Title: Bos taurus NUP153 (Nuclear pore complex protein Nup153) [A0A3Q1MAS6]

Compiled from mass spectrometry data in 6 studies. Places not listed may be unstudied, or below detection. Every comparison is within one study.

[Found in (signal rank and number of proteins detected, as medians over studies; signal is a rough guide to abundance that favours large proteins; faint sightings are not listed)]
- testis: rank 1100 of 4400 (1 study)
- MDBK cells (Bos taurus with Caprine alphaherpesvirus 1): rank 1400 of 3100 (1 study)
- arcuate nucleus: rank 1800 of 4300 (1 study)
- MDBK cells: rank 1600 of 3100 (1 study)
- blastocyst: rank 1500 of 2300 (1 study)
- myoblasts: rank 2300 of 4800 (1 study)
- anterior pituitary: rank 2100 of 3800 (1 study)

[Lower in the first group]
- conventional differentiation medium vs undifferentiated myoblasts in myoblast medium — primary bovine myoblast lines derived from skeletal muscle and expanded in culture — 1.4× (n=2)